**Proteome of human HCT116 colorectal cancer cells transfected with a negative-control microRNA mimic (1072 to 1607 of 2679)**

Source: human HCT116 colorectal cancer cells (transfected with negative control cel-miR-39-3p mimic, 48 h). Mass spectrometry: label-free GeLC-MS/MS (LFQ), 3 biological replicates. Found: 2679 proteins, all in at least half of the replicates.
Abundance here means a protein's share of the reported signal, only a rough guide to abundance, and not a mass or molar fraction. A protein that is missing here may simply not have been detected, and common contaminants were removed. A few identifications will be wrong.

gene name	amount (ppm)	detected in
SEC24C	99	3/3
NUTF2	99	3/3
SLC38A2	99	3/3
IDH3B	99	3/3
NDUFA8	99	3/3
IK	99	3/3
CCDC86	98	3/3
GET3	98	3/3
ECH1	98	3/3
DECR1	98	3/3
CPSF7	98	3/3
OXCT1/OXCT2	98	3/3
ACTL6A/ACTL6B	97	3/3
VAPB	97	3/3
PRRC2C	97	3/3
MRPL12	97	3/3
POLDIP3	97	3/3
SUMO1	96	3/3
THOP1	96	3/3
CYP51A1	96	3/3
CAPG	96	3/3
CNN3	96	3/3
TUBB6	96	3/3
RAB10	96	3/3
LRRFIP1	96	3/3
SSBP1	96	3/3
SRRM1	96	3/3
TPX2	96	3/3
HDGFL2/HDGFL3	96	3/3
ADI1	95	3/3
PDLIM7	95	3/3
MOV10	95	3/3
DCXR	95	3/3
COPS2	95	3/3
HECTD1	95	3/3
SLC2A1	95	3/3
NOMO1	95	3/3
PLOD1	95	3/3
RBM12	95	3/3
PDCD5	94	3/3
WDR36	94	3/3
SMS	94	3/3
TRIP6	94	3/3
PRPS2	94	3/3
NIT2	94	3/3
RTRAF	93	3/3
ELP1	93	3/3
GNB2/GNB4	93	3/3
SMCHD1	93	3/3
PTPN11	93	3/3
TNPO3	93	3/3
LAMP1	92	3/3
HNRNPH2	92	3/3
HEXB	92	3/3
GTF2F1	92	3/3
SF3A2	91	3/3
STAT1	91	3/3
GLG1	91	3/3
HK2/HK3/HKDC1	91	3/3
TRA2A	91	3/3
ADNP	91	3/3
WDR5	91	3/3
DDT/DDTL	91	3/3
SLTM	91	3/3
NUDCD1	91	3/3
TOMM22	90	3/3
RPLP1	90	3/3
ATP5MG	90	3/3
YTHDF2	90	3/3
PPP2R2A/PPP2R2C/PPP2R2B	90	3/3
PRPSAP2	90	3/3
SRSF5	90	3/3
POLR1C	90	3/3
RFC4	90	3/3
BLVRB	90	3/3
LUC7L3	90	3/3
AK1/AK5	89	3/3
PACSIN2	89	3/3
PPME1	89	3/3
HSPA4L	89	3/3
NLN	89	3/3
RANBP3	89	3/3
ACOT9	89	3/3
COLGALT1	89	3/3
APEH	88	3/3
PCNP	88	3/3
SCAMP3	88	3/3
UCHL5	88	3/3
CNOT1	88	3/3
CTBP1	88	3/3
CNPY2	88	3/3
PPP1CB	87	3/3
PFDN5	87	3/3
CLINT1	87	3/3
NCBP1	87	3/3
CD9	87	3/3
AIMP2	87	3/3
NIFK	87	3/3
SYMPK	87	3/3
REXO2	86	3/3
EPCAM	86	3/3
ARPC4	86	3/3
PDE12	86	3/3
EIF3J	86	3/3
OPA1	85	3/3
GBE1	85	3/3
ZC3H14	85	3/3
CAPZA2	85	3/3
VPS29	84	3/3
EML4	84	3/3
ACSL3	84	3/3
CORO1B	83	3/3
SF3B4	83	3/3
MTHFD2	83	3/3
FKBP1A	83	3/3
PRRC2A	83	3/3
YTHDF3	83	3/3
DDX23	83	3/3
ARHGAP29	82	3/3
DNPEP	82	3/3
SRPK1/SRPK3	82	3/3
MOGS	82	3/3
MSH2	82	3/3
CNP	82	3/3
TSR1	82	3/3
AP3D1	82	3/3
UBE2S	81	3/3
JMJD6	81	3/3
H1-10	81	3/3
AIP	81	3/3
CARM1	81	3/3
PSMB7	80	3/3
SLC7A5/SLC7A7	80	3/3
KPNA4	80	3/3
SRSF11	80	3/3
DCAF13	80	3/3
HUWE1	80	3/3
USP39	80	3/3
NDUFS2	80	3/3
HSPBP1	80	3/3
OSBPL8/OSBPL5	80	3/3
SEC23B	80	3/3
RAVER1	80	3/3
GAPVD1	79	3/3
NUP37	79	3/3
NOP16	79	3/3
PDHA1/PDHA2	79	3/3
NIBAN2	79	3/3
POLDIP2	79	3/3
SNX2	79	3/3
RBM8A	79	3/3
PPP1R8	79	3/3
PFKL	79	3/3
SERPINB9/SERPINI2	78	3/3
NAXE	78	3/3
MRPS22	78	3/3
HMOX2	78	3/3
ZNF326	78	3/3
DNAJC9	78	3/3
NOC3L	78	3/3
PDXDC1/PDXDC2P	77	3/3
ILK	77	3/3
CCAR1	77	3/3
ENAH/EVL	77	3/3
ARPC3	77	3/3
SNX6	76	3/3
NPM3	76	3/3
TWF2/TLR9	76	3/3
BANF1	76	3/3
VPS4B	76	3/3
UBA2	76	3/3
TXLNA	76	3/3
SHMT1	76	3/3
MDC1	75	3/3
MRPS9	75	3/3
NUP107	75	3/3
CD2AP	75	3/3
ZC3HAV1	75	3/3
CBX1	75	3/3
FAM98A	75	3/3
TMEM43	75	3/3
TCF25	74	3/3
RPF2	74	3/3
BOLA2	74	3/3
TYMS	74	3/3
CRTAP	74	3/3
DDX56	74	3/3
VPS26A	74	3/3
GNL1	74	3/3
TMEM33	74	3/3
DDX54	73	3/3
COPS5	73	3/3
ELP3	73	3/3
NDUFV1	73	3/3
DKK1/DKK2	73	3/3
DNTTIP2	73	3/3
MLEC	73	3/3
SH3GL1/SH3GL2	73	3/3
PABPN1/BCL2L2/PABPN1L	73	3/3
OGT	73	3/3
CDK11B/CDK11A	72	3/3
PRKACA	72	3/3
GBF1	72	3/3
KIF4A/KIF4B/KIF6	72	3/3
KIF23	72	3/3
CARS1	72	3/3
RFC5	71	3/3
MRPL3	71	3/3
TKFC	71	3/3
VTA1	71	3/3
FAM50A/FAM50B	71	3/3
PDCD6	71	3/3
ACSL4	71	3/3
STT3B	71	3/3
PPP1R12A/PPP1R12B	71	3/3
MTPN	71	3/3
ASPH	71	3/3
DAP3	70	3/3
TSFM	70	3/3
PLPBP	70	3/3
SEH1L	70	3/3
ALDH2/ALDH1A1	70	3/3
PUS7	70	3/3
PTPN1	70	3/3
WDR3	70	3/3
VBP1	70	3/3
RAB3GAP1	69	3/3
KPNA6/KPNA5	69	3/3
BYSL	69	3/3
GORASP2	69	3/3
LRPAP1	69	3/3
TIMM44	69	3/3
SYAP1	69	3/3
SLC1A5	69	3/3
RIOX2	69	3/3
BCCIP	69	3/3
GNL2	68	3/3
PLAA	68	3/3
M6PR	68	3/3
CTNNBL1	68	3/3
AP2A1	68	3/3
SNX1	68	3/3
LBR	68	3/3
TOR1AIP1	67	3/3
RPL36AL/RPL36A	67	3/3
KIF11	67	3/3
ATP5F1D	67	3/3
RNF40	67	3/3
MRPL15	67	3/3
ARFIP1	66	3/3
RRS1	66	3/3
SNRPB2	66	3/3
DNAJA2	66	3/3
MSH6	66	3/3
EPHX1	66	3/3
TRIP13	66	3/3
TICAM2/TMED7	66	3/3
DNAJC2	66	3/3
NUP210	66	3/3
NUFIP2	66	3/3
P4HA1	66	3/3
UQCRB	66	3/3
PDAP1	66	3/3
SLBP	66	3/3
PGM3	66	3/3
IMPDH1	66	3/3
SOD2	66	3/3
UBAP2	65	3/3
ITPR3	65	3/3
NEDD8	65	3/3
SDF4	65	3/3
USP11/USP4	65	3/3
COPZ1	65	3/3
CSRP1	65	3/3
MRPS7	65	3/3
GNAI3	65	3/3
HMBS	65	3/3
ELOC	64	3/3
KIF21A	64	3/3
NDUFB10	64	3/3
TXNDC12	64	3/3
NRDC	64	3/3
RFC3	64	3/3
YLPM1	64	3/3
CELF1/CELF2	64	3/3
RALA	64	3/3
SUCLG2	64	3/3
TXNDC17	64	3/3
MOB1A/MOB1B	63	3/3
TBCD	63	3/3
PLRG1	63	3/3
NCAPH	63	3/3
RBM17	63	3/3
SBDS	63	3/3
ABCD3	63	3/3
UROD	63	3/3
GATAD2A	63	3/3
BAIAP2	63	3/3
MYO6	63	3/3
ACOX1	63	3/3
RBM22	63	3/3
MYO1B	63	3/3
ZNRD2	62	3/3
PDP1	62	3/3
SPCS2	62	3/3
PNO1	62	3/3
NCAPG	62	3/3
TIMM50	62	3/3
UCK2	62	3/3
HDHD5	62	3/3
AKR7A2/AKR7L	62	3/3
ACACA/ACACB	62	3/3
OGA	61	3/3
TRMT112	61	3/3
PALLD/MYPN	61	3/3
POLR2A	61	3/3
EIF2AK2	61	3/3
PPIL1	61	3/3
SMARCA4	61	3/3
ACP1	61	3/3
HGS	61	3/3
CALD1	61	3/3
NCOA5	61	3/3
MRPL1	61	3/3
SDHB	60	3/3
MRPL37	60	3/3
KIFBP	60	3/3
NCLN	60	3/3
CPSF1	60	3/3
NUP54	60	3/3
NDRG1	60	3/3
PWP2	60	3/3
SPR	60	3/3
LMAN2	59	3/3
TFAM	59	3/3
MRPS27	59	3/3
PLS1	59	3/3
AP1G1	59	3/3
AASDHPPT	59	3/3
UAP1	59	3/3
NFKB1	59	3/3
WDR74	59	3/3
WDR77	58	3/3
RMDN1	58	3/3
PUM1	58	3/3
UBE2D3/UBE2D2	58	3/3
MARCKS	58	3/3
MPST	58	3/3
MBNL1/MBNL3	58	3/3
GNAS/GNAL	58	3/3
PTRH2	58	3/3
RPRD1B	58	3/3
ERLIN2	58	3/3
CRNKL1	58	3/3
HSD17B12	58	3/3
STK24	58	3/3
ARHGEF1	58	3/3
LARP1/LARP1B	58	3/3
CLPP	58	3/3
AP3B1	58	3/3
SPRY4	58	3/3
NUP153	57	3/3
DCPS	57	3/3
WBP11	57	3/3
TBCB	57	3/3
NUP188	57	3/3
ALDH3A2/ALDH3B1	57	3/3
SMG1	57	3/3
EHD4	57	3/3
HSDL2	57	3/3
AHCYL1/AHCYL2	57	3/3
FIP1L1	57	3/3
ZFR	57	3/3
MXRA7	57	3/3
LMAN1	57	3/3
HELLS	56	3/3
XPO7	56	3/3
TOR1AIP2	56	3/3
NSDHL	56	3/3
NXF1	56	3/3
REEP5	56	3/3
FAT1	56	3/3
BZW2	56	3/3
RRP1	56	3/3
MVD	56	3/3
SMARCD2/SMARCD3	56	3/3
ME2	56	3/3
HBS1L	56	3/3
TRIP12	55	3/3
PSMG2	55	3/3
PITRM1	55	3/3
CSNK2A2	55	3/3
PCBD1	55	3/3
DNPH1	55	3/3
AK4	55	3/3
SRP9	55	3/3
NDUFA9	55	3/3
ACAD9	55	3/3
MYH14	55	3/3
IGBP1	55	3/3
ADRM1	55	3/3
NELFA	55	3/3
EXOSC6	55	3/3
RRP15	55	3/3
PFDN6	54	3/3
SSR1	54	3/3
NOC4L	54	3/3
NUP43	54	3/3
SDCBP	54	3/3
OXA1L	54	3/3
TUBG1/TUBG2	54	3/3
NIP7	54	3/3
OGFR	54	3/3
ITPA	53	3/3
AAAS	53	3/3
NELFB	53	3/3
FAM162A	53	3/3
COX6A1	53	2/3
COTL1	53	3/3
ARL6IP1	53	3/3
CLPB	53	3/3
PPIF	53	3/3
SEC13	53	3/3
EIF2B4	53	3/3
OGDH/OGDHL	53	3/3
MAP4K4	53	3/3
WRNIP1	53	3/3
NIPSNAP1	52	3/3
CISD1	52	3/3
UBE2T	52	3/3
DHCR24	52	3/3
SUCLG1	52	3/3
PRPF31	52	3/3
CSNK1A1/CSNK1A1L	52	3/3
PDCD10	52	3/3
LGALS3BP	52	3/3
PTPA	52	3/3
DNAJA3	52	3/3
RBM10	51	3/3
RCL1	51	3/3
SSR4	51	3/3
HTATSF1	51	3/3
NCKAP1	51	3/3
MRPS23	51	3/3
PPP6C	51	3/3
MFAP1	51	3/3
COPS3	51	3/3
ISOC1	51	3/3
CPT1A	51	3/3
CPD	51	3/3
CSTF3	51	3/3
UTP4	51	3/3
EIF2B2	50	3/3
QDPR	50	3/3
CHCHD2/CHCHD2P9	50	3/3
CSTF1	50	3/3
JPT2	50	3/3
GNAI1/GNAO1/GNAT1/…	50	3/3
GCLM	50	3/3
PEPD	50	3/3
CEBPZ	50	3/3
GATD3	50	3/3
RNF20	50	3/3
COX6C	50	3/3
SPAG9/MAPK8IP3	50	3/3
FXR2	50	3/3
UQCRH	50	3/3
RPL37A/RPL37AP8	49	3/3
COPS8	49	3/3
ARFGAP1	49	3/3
MACROH2A2	49	3/3
CHTOP	49	3/3
GOLGB1/CGAS	49	3/3
SNRPC	49	3/3
DBNL	49	3/3
MRPL4	49	3/3
P4HA2	49	3/3
NUP160	49	3/3
SACM1L	49	3/3
TSG101	49	3/3
PRKRA	49	3/3
KDM1A	49	3/3
SLC16A3	49	3/3
GFM1	48	3/3
USP9X	48	3/3
CCDC51	48	3/3
RAB21	48	3/3
SARS2	48	3/3
RAB18	48	3/3
AP1M1	48	3/3
WDHD1	48	3/3
LSM14A	48	3/3
STT3A	48	3/3
LYPLA1	48	3/3
FDXR	48	3/3
LSM3	48	3/3
DNAJC3	48	3/3
RHOG/RHOJ/RHOQ	48	3/3
STX7	47	3/3
UFC1	47	3/3
SLC25A13	47	3/3
RACGAP1	47	3/3
ARHGAP1	47	3/3
NOL11	47	3/3
EXOSC7	47	3/3
UTP20	47	3/3
SEC61A1/SEC61A2	47	3/3
TMSB10	47	3/3
PPIH	47	3/3
NKRF	47	3/3
UTP6	47	3/3
UBXN1	47	3/3
AP1B1	47	3/3
NUP62	47	3/3
ILKAP	47	3/3
PNPO	47	3/3
CRK	47	3/3
ECHDC1	47	3/3
DBI	47	3/3
MIPEP	47	3/3
VPS4A	47	3/3
RPIA	47	3/3
SMARCE1	46	3/3
EIF1/EIF1B	46	3/3
HACD3	46	3/3
SAMM50	46	3/3
CCNB1	46	3/3
CUL2	46	3/3
RCN2	46	3/3
SNRPE	46	3/3
DTD1	46	3/3
PSMG1	46	3/3
PSAP	46	3/3
FLOT2	46	3/3
NDUFS3	46	3/3
HADH	46	3/3